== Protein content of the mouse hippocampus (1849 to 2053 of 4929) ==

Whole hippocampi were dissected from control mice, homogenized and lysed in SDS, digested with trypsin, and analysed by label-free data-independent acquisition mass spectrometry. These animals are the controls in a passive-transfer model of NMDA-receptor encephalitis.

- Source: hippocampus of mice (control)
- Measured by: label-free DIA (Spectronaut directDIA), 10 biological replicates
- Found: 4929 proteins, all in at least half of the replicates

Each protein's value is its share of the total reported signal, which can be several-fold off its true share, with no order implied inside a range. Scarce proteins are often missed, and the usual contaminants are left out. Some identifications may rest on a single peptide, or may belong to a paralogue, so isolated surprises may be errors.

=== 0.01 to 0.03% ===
gene	protein_id	protein
Abcb8	Q9CXJ4	Mitochondrial potassium channel ATP-binding subunit
Acad8	Q9D7B6	Isobutyryl-CoA dehydrogenase, mitochondrial
Acad9	Q8JZN5	Complex I assembly factor ACAD9, mitochondrial
Acbd6	Q9D061	Acyl-CoA-binding domain-containing protein 6
Acot9	Q9R0X4	Acyl-coenzyme A thioesterase 9, mitochondrial
Acsf2	Q8VCW8	Medium-chain acyl-CoA ligase ACSF2, mitochondrial
Actn2	Q9JI91	Alpha-actinin-2
Adss1	P28650	Adenylosuccinate synthetase isozyme 1
Aimp2	Q8R010	Aminoacyl tRNA synthase complex-interacting multifunctional protein 2
Akap7	O55074	A-kinase anchor protein 7 isoform alpha
Akr1e2	Q9DCT1	1,5-anhydro-D-fructose reductase
Alad	P10518	Delta-aminolevulinic acid dehydratase
Aldh4a1	Q8CHT0	Delta-1-pyrroline-5-carboxylate dehydrogenase, mitochondrial
Ank3	G5E8K5	Ankyrin-3
Anxa3	O35639	Annexin A3
Arhgap39	P59281	Rho GTPase-activating protein 39
Armc6	Q8BNU0	Armadillo repeat-containing protein 6
Asns	Q61024	Asparagine synthetase [glutamine-hydrolyzing]
Atp6ap2	Q9CYN9	Renin receptor
Atpaf1	Q811I0	ATP synthase mitochondrial F1 complex assembly factor 1
Bcl2l13	P59017	Bcl-2-like protein 13
Begain	Q68EF6	Brain-enriched guanylate kinase-associated protein
Bzw1	Q9CQC6	eIF5-mimic protein 2
Cacna1e	Q61290	Voltage-dependent R-type calcium channel subunit alpha-1E
Cacng2	O88602	Voltage-dependent calcium channel gamma-2 subunit
Carhsp1	Q9CR86	Calcium-regulated heat stable protein 1
Carmil2	Q3V3V9	Capping protein, Arp2/3 and myosin-I linker protein 2
Castor2	Q8CAB8	Cytosolic arginine sensor for mTORC1 subunit 2
Cbr4	Q91VT4	3-oxoacyl-[acyl-carrier-protein] reductase
Ccar2	Q8VDP4	Cell cycle and apoptosis regulator protein 2
Ccdc6	D3YZP9	Coiled-coil domain-containing protein 6
Cd99	Q8VCN6	CD99 antigen
Cdk16	Q04735	Cyclin-dependent kinase 16
Chmp1a	Q921W0	Charged multivesicular body protein 1a
Cirbp	P60824	Cold-inducible RNA-binding protein
Cisd2	Q9CQB5	CDGSH iron-sulfur domain-containing protein 2
Ckap5	A2AGT5	Cytoskeleton-associated protein 5
Clptm1	Q8VBZ3	Putative lipid scramblase CLPTM1
Coro7	Q9D2V7	Coronin-7
Csdc2	Q91YQ3	Cold shock domain-containing protein C2
Cul2	Q9D4H8	Cullin-2
Dazap1	Q9JII5	DAZ-associated protein 1
Dcaf7	P61963	DDB1- and CUL4-associated factor 7
Dcps	Q9DAR7	m7GpppX diphosphatase
Ddi2	A2ADY9	Protein DDI1 homolog 2
Dhodh	O35435	Dihydroorotate dehydrogenase (quinone), mitochondrial
Dhx9	O70133	ATP-dependent RNA helicase A
Dmac2l	Q9CRA7	ATP synthase subunit s, mitochondrial
Dnaja3	Q99M87	DnaJ homolog subfamily A member 3, mitochondrial
Dnajb11	Q99KV1	DnaJ homolog subfamily B member 11
Dnajb2	Q9QYI5	DnaJ homolog subfamily B member 2
Eci2	Q9WUR2	Enoyl-CoA delta isomerase 2
Eif1b	Q9CXU9	Eukaryotic translation initiation factor 1b
Eif3a	P23116	Eukaryotic translation initiation factor 3 subunit A
Eif3i	Q9QZD9	Eukaryotic translation initiation factor 3 subunit I
Emd	O08579	Emerin
Endog	O08600	Endonuclease G, mitochondrial
Epn2	Q8CHU3	Epsin-2
Eprs1	Q8CGC7	Bifunctional glutamate/proline--tRNA ligase
Erp44	Q9D1Q6	Endoplasmic reticulum resident protein 44
Etf1	Q8BWY3	Eukaryotic peptide chain release factor subunit 1
Ewsr1	Q61545	RNA-binding protein EWS
Exoc3	Q6KAR6	Exocyst complex component 3
Exoc7	O35250	Exocyst complex component 7
Fam241b	Q9D882	Protein FAM241B
Fgf12	P61329	Fibroblast growth factor 12
Fn3k	Q9ER35	Fructosamine-3-kinase
G3bp1	P97855	Ras GTPase-activating protein-binding protein 1
Gaa	P70699	Lysosomal alpha-glucosidase
Gabbr1	Q9WV18	Gamma-aminobutyric acid type B receptor subunit 1
Gabra2	P26048	Gamma-aminobutyric acid receptor subunit alpha-2
Gad2	P48320	Glutamate decarboxylase 2
Gas7	Q60780	Growth arrest-specific protein 7
Gclc	P97494	Glutamate--cysteine ligase catalytic subunit
Gnpda1	O88958	Glucosamine-6-phosphate deaminase 1
Gstk1	Q9DCM2	Glutathione S-transferase kappa 1
Hdac11	Q91WA3	Histone deacetylase 11
Hmgcl	P38060	Hydroxymethylglutaryl-CoA lyase, mitochondrial
Hnrnpa0	Q9CX86	Heterogeneous nuclear ribonucleoprotein A0
Hsdl1	Q8BTX9	Inactive hydroxysteroid dehydrogenase-like protein 1
Iars2	Q8BIJ6	Isoleucine--tRNA ligase, mitochondrial
Ide	Q9JHR7	Insulin-degrading enzyme
Ilf2	Q9CXY6	Interleukin enhancer-binding factor 2
Impact	O55091	Protein IMPACT
Impdh1	P50096	Inosine-5'-monophosphate dehydrogenase 1
Isyna1	Q9JHU9	Inositol-3-phosphate synthase 1
Itgav	P43406	Integrin alpha-V
Itm2b	O89051	Integral membrane protein 2B
Kcna4	Q61423	Potassium voltage-gated channel subfamily A member 4
Kcnj3	P63250	G protein-activated inward rectifier potassium channel 1
Kctd16	Q5DTY9	BTB/POZ domain-containing protein KCTD16
L2hgdh	Q91YP0	L-2-hydroxyglutarate dehydrogenase, mitochondrial
Lamp1	P11438	Lysosome-associated membrane glycoprotein 1
Lamtor1	Q9CQ22	Ragulator complex protein LAMTOR1
Lancl1	O89112	Glutathione S-transferase LANCL1
Lclat1	Q3UN02	Lysocardiolipin acyltransferase 1
Lsm5	P62322	U6 snRNA-associated Sm-like protein LSm5
Lzic	Q8K3C3	Protein LZIC
Maip1	Q8BHE8	m-AAA protease-interacting protein 1, mitochondrial
Map1lc3a	Q91VR7	Microtubule-associated protein 1 light chain 3 alpha
Map7d1	A2AJI0	MAP7 domain-containing protein 1
Mblac2	Q8BL86	Acyl-coenzyme A thioesterase MBLAC2
Mdp1	Q9D967	Magnesium-dependent phosphatase 1
Mecr	Q9DCS3	Enoyl-[acyl-carrier-protein] reductase, mitochondrial
Mix23	Q8R3Q6	Protein MIX23
Mlec	Q6ZQI3	Malectin
Mpdu1	Q9R0Q9	Mannose-P-dolichol utilization defect 1 protein
Mrps25	Q9D125	Small ribosomal subunit protein mS25
Mtnd5	P03921	NADH-ubiquinone oxidoreductase chain 5
Myg1	Q9JK81	MYG1 exonuclease
Myh4	Q5SX39	Myosin-4
Myo18a	Q9JMH9	Unconventional myosin-XVIIIa
Nadk2	Q8C5H8	NAD kinase 2, mitochondrial
Nae1	Q8VBW6	NEDD8-activating enzyme E1 regulatory subunit
Nampt	Q99KQ4	Nicotinamide phosphoribosyltransferase
Ndel1	Q9ERR1	Nuclear distribution protein nudE-like 1
Ndrg3	Q9QYF9	Protein NDRG3
Necap2	Q9D1J1	Adaptin ear-binding coat-associated protein 2
Ngef	Q8CHT1	Ephexin-1
Nif3l1	Q9EQ80	NIF3-like protein 1
Nol3	Q9D1X0	Nucleolar protein 3
Nrxn3	Q6P9K9	Neurexin-3
Nt5c2	Q3V1L4	Cytosolic purine 5'-nucleotidase
Nudcd2	Q9CQ48	NudC domain-containing protein 2
Nudt16	Q6P3D0	U8 snoRNA-decapping enzyme
Nudt2	P56380	Bis(5'-nucleosyl)-tetraphosphatase [asymmetrical]
Nup62	Q63850	Nuclear pore glycoprotein p62
Oxsm	Q9D404	3-oxoacyl-[acyl-carrier-protein] synthase, mitochondrial
Palmd	Q9JHU2	Palmdelphin
Pef1	Q8BFY6	Peflin
Pfdn1	Q9CWM4	Prefoldin subunit 1
Pithd1	Q8BWR2	PITH domain-containing protein 1
Pitpnb	P53811	Phosphatidylinositol transfer protein beta isoform
Plaa	P27612	Phospholipase A-2-activating protein
Plcl2	Q8K394	Inactive phospholipase C-like protein 2
Pmm2	Q9Z2M7	Phosphomannomutase 2
Ppm1g	Q61074	Protein phosphatase 1G
Prkar1b	P12849	cAMP-dependent protein kinase type I-beta regulatory subunit
Prmt5	Q8CIG8	Protein arginine N-methyltransferase 5
Psmf1	Q8BHL8	Proteasome inhibitor PI31 subunit
Pten	O08586	Phosphatidylinositol 3,4,5-trisphosphate 3-phosphatase and dual-specificity protein phosphatase PTEN
Rab33b	O35963	Ras-related protein Rab-33B
Rab35	Q6PHN9	Ras-related protein Rab-35
Rab39b	Q8BHC1	Ras-related protein Rab-39B
Rab8a	P55258	Ras-related protein Rab-8A
Rabggta	Q9JHK4	Geranylgeranyl transferase type-2 subunit alpha
Rabl6	Q5U3K5	Rab-like protein 6
Ralb	Q9JIW9	Ras-related protein Ral-B
Ramac	Q9CQY2	RNA guanine-N7 methyltransferase activating subunit
Rapgef4	Q9EQZ6	Rap guanine nucleotide exchange factor 4
Rbmx	Q9WV02	RNA-binding motif protein, X chromosome
Rbp1	Q00915	Retinol-binding protein 1
Rcn2	Q8BP92	Reticulocalbin-2
Relch	Q148V7	RAB11-binding protein RELCH
Rexo2	Q9D8S4	Oligoribonuclease, mitochondrial
Rgs10	Q9CQE5	Regulator of G-protein signaling 10
Rims1	Q99NE5	Regulating synaptic membrane exocytosis protein 1
Rlbp1	Q9Z275	Retinaldehyde-binding protein 1
Rnf214	Q8BFU3	RING finger protein 214
Rnpep	Q8VCT3	Aminopeptidase B
Rsu1	Q01730	Ras suppressor protein 1
Sacm1l	Q9EP69	Phosphatidylinositol-3-phosphatase SAC1
Scoc	Q78YZ6	Short coiled-coil protein
Scrn3	Q3TMH2	Secernin-3
Sec31a	Q3UPL0	Protein transport protein Sec31A
Serbp1	Q9CY58	SERPINE1 mRNA-binding protein 1
Sez6l2	Q4V9Z5	Seizure 6-like protein 2
Skt	A2AQ25	Sickle tail protein
Slc30a1	Q60738	Proton-coupled zinc antiporter SLC30A1
Slc38a3	Q9DCP2	Sodium-coupled neutral amino acid transporter 3
Slc6a9	P28571	Sodium- and chloride-dependent glycine transporter 1
Smpd3	Q9JJY3	Sphingomyelin phosphodiesterase 3
Sms	P97355	Spermine synthase
Snrnp70	Q62376	U1 small nuclear ribonucleoprotein 70 kDa
Snx27	Q3UHD6	Sorting nexin-27
Snx7	Q9CY18	Sorting nexin-7
Sptb	P15508	Spectrin beta chain, erythrocytic
Srsf10	Q9R0U0	Serine/arginine-rich splicing factor 10
Stim1	P70302	Stromal interaction molecule 1
Stk24	Q99KH8	Serine/threonine-protein kinase 24
Stoml2	Q99JB2	Stomatin-like protein 2, mitochondrial
Stxbp5l	Q5DQR4	Syntaxin-binding protein 5-like
Stxbp6	Q8R3T5	Syntaxin-binding protein 6
Sult4a1	P63046	Sulfotransferase 4A1
Suox	Q8R086	Sulfite oxidase, mitochondrial
Syn3	Q8JZP2	Synapsin-3
Syt12	Q920N7	Synaptotagmin-12
Tbcc	Q8VCN9	Tubulin-specific chaperone C
Timm10b	Q9WV96	Mitochondrial import inner membrane translocase subunit Tim10 B
Tnik	P83510	Traf2 and NCK-interacting protein kinase
Tom1	O88746	Target of Myb1 membrane trafficking protein
Tpp2	Q64514	Tripeptidyl-peptidase 2
Trappc3	O55013	Trafficking protein particle complex subunit 3
Trappc6b	Q9D289	Trafficking protein particle complex subunit 6B
Tstd3	Q9D0B5	Thiosulfate sulfurtransferase/rhodanese-like domain-containing protein 3
Uba2	Q9Z1F9	SUMO-activating enzyme subunit 2
Ube2h	P62257	Ubiquitin-conjugating enzyme E2 H
Ubqln1	Q8R317	Ubiquilin-1
Ubxn6	Q99PL6	UBX domain-containing protein 6
Vars1	Q9Z1Q9	Valine--tRNA ligase
Vps26a	P40336	Vacuolar protein sorting-associated protein 26A
Vps52	Q8C754	Vacuolar protein sorting-associated protein 52 homolog
Wipi2	Q80W47	WD repeat domain phosphoinositide-interacting protein 2
Xkr4	Q5GH67	XK-related protein 4
Xpo1	Q6P5F9	Exportin-1